Title: Mus musculus Rmdn3 Regulator of microtubule dynamics protein 3 [Q3UJU9] (entries 1 to 190 of 381)

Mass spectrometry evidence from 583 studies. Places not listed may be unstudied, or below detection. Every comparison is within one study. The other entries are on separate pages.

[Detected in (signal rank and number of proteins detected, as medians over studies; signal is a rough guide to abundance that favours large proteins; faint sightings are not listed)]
  mini-oocytes  no. 360 of 6000 (1 study)
  intestinal villus  no. 200 of 1000 (1 study)
  hepatocytes  no. 450 of 3900 (5 studies, 300 to 1200)
  full-grown oocytes  no. 430 of 3200 (2 studies, 400 to 460)
  late 2-cell embryo  no. 560 of 5200 (2 studies, 540 to 570)
  adipose tissue  no. 650 of 6500 (1 study)
  late 1-cell embryo  no. 600 of 5200 (2 studies, 560 to 630)
  colon epithelium (Mus musculus with Citrobacter rodentium)  no. 660 of 6300 (1 study)
  intestinal crypt (Paneth cell-enriched)  no. 280 of 1000 (1 study)
  MII oocytes  no. 550 of 3800 (4 studies, 290 to 650)
  Purkinje cells  no. 460 of 2600 (1 study)
  primary hepatocytes  no. 640 of 4900 (2 studies, 330 to 950)
  brown adipose tissue  no. 600 of 4300 (11 studies, middle half 470 to 700)
  gonadal adipose tissue  no. 750 of 6400 (1 study)
  frontal cortex  no. 700 of 5400 (2 studies, 330 to 1100)
  intestine  no. 840 of 7600 (3 studies, 500 to 1200)
  small intestine epithelium  no. 770 of 4200 (2 studies, 650 to 900)
  4-cell embryo  no. 490 of 1700 (4 studies, 420 to 710)
  oocytes  no. 650 of 2800 (6 studies, 240 to 1400)
  8-cell embryo  no. 540 of 1900 (4 studies, 500 to 740)
  1-cell embryo  no. 580 of 2000 (2 studies, 380 to 780)
  liver  no. 890 of 4600 (92 studies, middle half 700 to 1100)
  activated splenocytes  no. 930 of 5000 (1 study)
  cerebellum  no. 800 of 3600 (11 studies, middle half 590 to 1200)
  blastocyst  no. 890 of 4300 (4 studies, 840 to 970)
  ileum  no. 1100 of 6100 (1 study)
  2-cell embryo  no. 600 of 1800 (2 studies, 430 to 770)
  morula  no. 730 of 2400 (4 studies, 570 to 980)
  proximal colon  no. 1200 of 5900 (1 study)
  germinal vesicle oocytes  no. 930 of 3800 (2 studies, 810 to 1100)
  kidney tubules  no. 1200 of 6100 (2 studies, 1100 to 1300)
  NSC-34 cells  no. 1200 of 6300 (1 study)
  dentate gyrus  no. 1100 of 4700 (1 study)
  gonadal white adipocytes  no. 1400 of 7600 (1 study)
  gastric epithelial cells  no. 1100 of 4400 (1 study)
  hypothalamus  no. 1300 of 6200 (6 studies, 820 to 1600)
  oocytes and preimplantation embryos  no. 880 of 2600 (1 study)
  distal colon  no. 1300 of 6000 (1 study)
  Paneth cells (Mus musculus with Salmonella enterica)  no. 1200 of 4600 (1 study)
  thalamus  no. 1600 of 8800 (1 study)
  Paneth cells  no. 1200 of 4600 (1 study)
  pancreatic islets  no. 1600 of 7200 (4 studies, 1200 to 2400)
  mast cells  no. 1600 of 6600 (1 study)
  colon epithelial cells  no. 1300 of 4700 (5 studies, 760 to 2900)
  metaphase II oocytes  no. 790 of 1600 (1 study)
  intestinal epithelial cells  no. 1700 of 7300 (1 study)
  forebrain  no. 1700 of 7600 (1 study)
  MH22a cells  no. 1600 of 6300 (1 study)
  lymph node T cells  no. 1700 of 7000 (1 study)
  kidney  no. 1500 of 5200 (24 studies, middle half 1300 to 1700)
  jejunum  no. 1700 of 6700 (2 studies, 1600 to 1800)
  retina  no. 1400 of 4400 (13 studies, middle half 1400 to 1800)
  liver-recruited macrophages  no. 1500 of 4600 (1 study)
  brain endothelial cells  no. 1500 of 4900 (4 studies, 1200 to 2100)
  pancreas  no. 1900 of 7400 (2 studies, 1500 to 2200)
  subcutaneous white adipose tissue  no. 1700 of 6100 (3 studies, 910 to 2000)
  Neuro-2a cells  no. 1800 of 6900 (3 studies, 1200 to 2200)
  epididymal white adipose tissue  no. 1600 of 5500 (4 studies, 1000 to 2200)
  hepatoma cells  no. 2000 of 8600 (1 study)
  small intestine  no. 1700 of 6000 (2 studies)
  mixed forebrain culture  no. 1300 of 3300 (1 study)
  neural retina  no. 1800 of 6200 (2 studies, 1000 to 2500)
  visceral adipose tissue  no. 1800 of 6300 (2 studies, 1800 to 1900)
  ventral tegmental area  no. 1300 of 3200 (1 study)
  olfactory bulb  no. 1400 of 3600 (3 studies, 1300 to 2500)
  MIN6 cells  no. 2100 of 8300 (1 study)
  striatum  no. 1800 of 6100 (6 studies, 1100 to 2200)
  brain  no. 1800 of 5500 (38 studies, middle half 1400 to 2300)
  colon (Mus musculus with Citrobacter rodentium)  no. 1600 of 4700 (1 study)
  prefrontal cortex  no. 1800 of 5600 (4 studies, 1500 to 2300)
  corpus callosum  no. 1700 of 5100 (2 studies, 1400 to 2000)
  colon  no. 2100 of 7500 (5 studies, 1400 to 4800)
  subcutaneous adipose tissue  no. 1900 of 6200 (2 studies, 1900 to 2000)
  Y1 cells  no. 1500 of 3400 (1 study)
  skeletal muscle  no. 2100 of 6500 (3 studies, 820 to 4000)
  brainstem  no. 1800 of 5000 (2 studies)
  hippocampus  no. 1800 of 4800 (33 studies, middle half 1400 to 2200)
  cerebral cortex  no. 1900 of 5600 (12 studies, middle half 1700 to 2200)
  liver sinusoidal endothelial cells  no. 2100 of 6500 (1 study)
  forebrain excitatory neurons  no. 1800 of 4700 (1 study)
  cultured hippocampal neurons  no. 1700 of 4400 (1 study)
  cortical thymic epithelial cells  no. 1400 of 2900 (1 study)
  circle of Willis  no. 1600 of 4000 (1 study)
  glomeruli  no. 2600 of 9700 (1 study)
  kidney glomerulus  no. 2500 of 8800 (1 study)
  reticulocytes  no. 1200 of 2000 (1 study)
  aorta  no. 1800 of 4400 (3 studies, 1500 to 2700)
  intestinal crypts  no. 1700 of 3800 (2 studies, 980 to 2300)
  spinal cord macrophages  no. 2500 of 8400 (1 study)
  tenocytes  no. 2200 of 6200 (1 study)
  spermatocytes  no. 2300 of 7000 (1 study)
  cecum  no. 1800 of 4200 (1 study)
  lung  no. 2200 of 6000 (16 studies, middle half 1700 to 3100)
  Ba/F3 cells  no. 2100 of 5700 (1 study)
  immortalized macrophages  no. 2000 of 4900 (1 study)
  large intestine  no. 2400 of 7300 (1 study)
  tendon  no. 1700 of 3600 (1 study)
  KP-1 cells  no. 1700 of 3600 (1 study)
  dorsal root ganglion  no. 2700 of 8800 (2 studies, 2700 to 2800)
  muscle  no. 1700 of 3500 (1 study)
  astrocytes  no. 2400 of 6800 (2 studies, 1800 to 3100)
  C2C12 myotubes  no. 2200 of 5300 (2 studies, 1900 to 2400)
  MutuDC cells  no. 2400 of 6400 (1 study)
  hippocampal CA pyramidal cell layer  no. 1800 of 3800 (1 study)
  cortical astrocytes  no. 2500 of 6500 (1 study)
  embryo head  no. 2600 of 7400 (1 study)
  round spermatids  no. 2400 of 6100 (2 studies, 2100 to 2700)
  spleen  no. 2800 of 7800 (8 studies, middle half 2300 to 3100)
  thoracic aorta  no. 2800 of 7900 (1 study)
  heart left ventricle  no. 2300 of 5100 (2 studies, 1900 to 2600)
  peritoneal macrophages  no. 2600 of 6800 (1 study)
  spinal cord neural stem cells  no. 2300 of 5400 (1 study)
  microglia  no. 2500 of 6000 (9 studies, middle half 2400 to 3200)
  primary neurons  no. 3100 of 9200 (1 study)
  glomerular endothelial cells  no. 2000 of 4000 (1 study)
  spinal cord  no. 1900 of 3300 (3 studies, 1100 to 2500)
  GT1-7 cells  no. 2100 of 4200 (1 study)
  fibroblasts  no. 2600 of 6400 (2 studies, 2000 to 3200)
  ovary  no. 2700 of 6900 (2 studies, 1800 to 3700)
  N9 microglia  no. 2600 of 6300 (1 study)
  sciatic nerve  no. 2700 of 6700 (4 studies, 2500 to 3000)
  mammary xenograft tumor (Homo sapiens with Mus musculus)  no. 3000 of 8100 (1 study)
  cultured microglia  no. 2800 of 7000 (1 study)
  hippocampal neurons  no. 2900 of 7300 (2 studies, 2800 to 3100)
  Hoxb8-derived macrophages  no. 2400 of 5100 (2 studies, 1800 to 3100)
  CD8+ T cells  no. 2800 of 6800 (10 studies, middle half 2400 to 3500)
  bEnd.3 cells  no. 2500 of 5300 (2 studies, 2200 to 2800)
  testis  no. 2800 of 6600 (6 studies, 1700 to 3500)
  neuroblastoma tumor  no. 3100 of 8200 (2 studies)
  superior mesenteric artery  no. 1700 of 2400 (1 study)
  KPK cells  no. 2100 of 3700 (1 study)
  glomerulus  no. 2500 of 5100 (4 studies, 1400 to 2800)
  submandibular gland  no. 2200 of 3900 (1 study)
  heart  no. 2300 of 4400 (19 studies, middle half 2000 to 2600)
  left ventricle  no. 2400 of 4800 (3 studies, 2300 to 2600)
  liver endothelial cells  no. 2300 of 4100 (1 study)
  diaphragm  no. 2800 of 6100 (1 study)
  splenic red pulp macrophages  no. 2800 of 6400 (1 study)
  inhibitory forebrain neurons  no. 2200 of 3800 (1 study)
  podocytes  no. 2600 of 5500 (2 studies, 2200 to 3000)
  intestinal organoids  no. 2600 of 5300 (2 studies, 2400 to 2800)
  lung tumor  no. 2700 of 5500 (1 study)
  naive CD4+ T cells  no. 2400 of 4500 (1 study)
  peritoneal mast cells  no. 2500 of 4700 (1 study)
  cortical neurons  no. 2700 of 5500 (7 studies, 1900 to 3200)
  right ventricle  no. 2500 of 4900 (3 studies, 2400 to 3500)
  cortical neurons (Mus musculus with West Nile virus)  no. 2500 of 4800 (1 study)
  dentate gyrus granule cell layer  no. 2200 of 3700 (1 study)
  BV-2 cells  no. 2900 of 6100 (4 studies, 1700 to 3400)
  hematopoietic progenitor cells  no. 3000 of 6600 (1 study)
  pelvis  no. 2900 of 6100 (1 study)
  immortalized bone marrow-derived macrophages  no. 2900 of 6300 (1 study)
  spermatogonia  no. 2900 of 5900 (2 studies, 2400 to 3400)
  skin  no. 2700 of 5400 (2 studies, 1500 to 4000)
  fetal liver HSPCs  no. 2100 of 3300 (1 study)
  left atrium  no. 2700 of 5300 (2 studies, 2500 to 3000)
  muscle-tendon junction  no. 2200 of 3400 (1 study)
  femur  no. 3000 of 6200 (1 study)
  cytotoxic T cells  no. 3100 of 6600 (5 studies, 2800 to 3300)
  cortical cultures  no. 2500 of 4200 (1 study)
  IMG microglial cells  no. 3400 of 7700 (2 studies, 3100 to 3600)
  right atrium  no. 2800 of 5500 (2 studies, 2300 to 3400)
  Hepa 1-6 cells  no. 3000 of 6100 (2 studies, 2300 to 3800)
  NIH-3T3 cells  no. 3200 of 6800 (2 studies, 3000 to 3400)
  pancreatic cancer organoids  no. 2800 of 5100 (1 study)
  Hoxb8 progenitor cells  no. 2700 of 4800 (1 study)
  alveolar type 2 cells  no. 2400 of 3700 (1 study)
  cortical GFP-negative cells  no. 2700 of 4700 (1 study)
  lung fibroblasts  no. 3300 of 7100 (1 study)
  reprogrammed hepatocytes  no. 2400 of 3800 (1 study)
  embryonic cerebral cortex  no. 3100 of 6200 (2 studies, 2800 to 3400)
  ML-1 cells  no. 3300 of 7000 (1 study)
  Pfa1 cells  no. 2500 of 4100 (1 study)
  J774A.1 cells  no. 3100 of 5900 (1 study)
  B16 cells  no. 3000 of 5600 (1 study)
  sublingual gland  no. 2500 of 3900 (1 study)
  activated B cells  no. 3600 of 7800 (2 studies, 1900 to 5200)
  CLU177 cells  no. 2600 of 4100 (1 study)
  thymus  no. 3600 of 7800 (3 studies, 2200 to 4000)
  stomach  no. 3600 of 7700 (3 studies, 2100 to 4000)
  paw skin  no. 3400 of 6900 (2 studies, 3300 to 3500)
  bone marrow  no. 3600 of 7600 (2 studies, 3400 to 3800)
  cortex  no. 3000 of 5400 (2 studies, 2200 to 3900)
  MEF cells  no. 2900 of 5100 (1 study)
  forearm bone  no. 3300 of 6400 (1 study)
  embryonic fibroblasts  no. 3400 of 6800 (14 studies, middle half 3200 to 3700)
  embryonic stem cells  no. 3100 of 5400 (14 studies, middle half 2500 to 3200)
  naive CD8+ T cells  no. 2700 of 4300 (1 study)
  pancreatic cancer cells  no. 3500 of 7100 (1 study)
  alveolar macrophages  no. 2700 of 4000 (1 study)